## Os01g0971500, Cytochrome b5 in Oryza sativa

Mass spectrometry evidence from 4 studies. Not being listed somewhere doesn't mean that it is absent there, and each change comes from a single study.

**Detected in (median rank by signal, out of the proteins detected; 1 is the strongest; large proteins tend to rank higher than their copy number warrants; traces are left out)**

• shoot (Oryza sativa with Rhizoctonia solani) | rank 1200 of 4300 (1 study)
• shoot | rank 1200 of 4300 (1 study)
• seedling | rank 2300 of 4200 (1 study)
• seed | rank 2900 of 6000 (1 study)
• leaf | rank 3800 of 7700 (2 studies, 3500 to 4000)